Title: Glutathione S-Transferase (gst-24), Caenorhabditis elegans

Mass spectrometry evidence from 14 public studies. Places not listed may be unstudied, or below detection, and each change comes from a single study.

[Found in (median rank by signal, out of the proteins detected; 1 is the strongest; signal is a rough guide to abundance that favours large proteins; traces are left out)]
adult worm; rank 240 of 1900 (1 study)
whole organism; rank 390 of 3200 (3 studies, 66 to 2200)
young adult; rank 1700 of 5200 (2 studies, 1500 to 1900)
larva; rank 1700 of 3300 (1 study)
dauer larva; rank 1900 of 3100 (1 study)
whole animal; rank 2800 of 5200 (2 studies, 2500 to 3000)
whole body; rank 2900 of 5100 (3 studies, 170 to 3500)

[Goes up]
adult day 10 vs adult day 1, in single whole adult Caenorhabditis elegans worms: 65× (n=10)
adult day 5 vs adult day 1, in single whole adult Caenorhabditis elegans worms: 110× (n=11)
UV-B (60 mJ/cm2, 6 h) vs mock treatment, in whole L1 larvae of Caenorhabditis elegans (wild type N2): 3.2× (n=5)
UV-B (60 mJ/cm2, 6 h) vs mock treatment, in whole L1 larvae of Caenorhabditis elegans lin-52(n771) mutants: 3.5× (n=5)
day 6 vs day 0, wild type, in insoluble protein aggregates from Caenorhabditis elegans: 5.3× (n=3)
ufd-3 mutant vs wild type, in whole Caenorhabditis elegans worms: 1.7× (n=3)
day 5 vs day 1 of adulthood, wild type, in whole adult C. elegans worms: 1.7× (n=4)
tif-1A RNAi vs control RNAi at adult day 12, in whole adult Caenorhabditis elegans worms fed E. coli HT115: 26× (n=5)
ncl-1 RNAi vs control RNAi at adult day 6, in whole adult Caenorhabditis elegans worms fed E. coli HT115: 1.5× (n=5)
ncl-1 RNAi vs control RNAi at adult day 12, in whole adult Caenorhabditis elegans worms fed E. coli HT115: 1.9× (n=5)

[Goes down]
adult day 10 vs adult day 5, in single whole adult Caenorhabditis elegans worms: 1.7× (n=10)
added Sip1 vs no added chaperone, in soluble fraction of lysate from non-synchronized hsp-17 deletion Caenorhabditis elegans heated at 37 °C: 1.5× (n=4)

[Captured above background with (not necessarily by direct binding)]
GCN-1 pull-down vs N2 control, in GFP-Trap pull-downs from Caenorhabditis elegans: 2.2× (n=3)
Hsp16.2 pull-down vs pre-immune serum control, at 37 °C, in antiserum co-immunoprecipitations from lysate of mixed-stage Caenorhabditis elegans worms: quantified only in Hsp16.2 37 °C (n=3)

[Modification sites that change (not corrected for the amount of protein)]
K124 ubiquitination (diGly remnant on lysine) (Q93694): rpn-6 RNAi vs empty-vector RNAi, in whole day-5 adult Caenorhabditis elegans worms: 2.7× lower (n=3)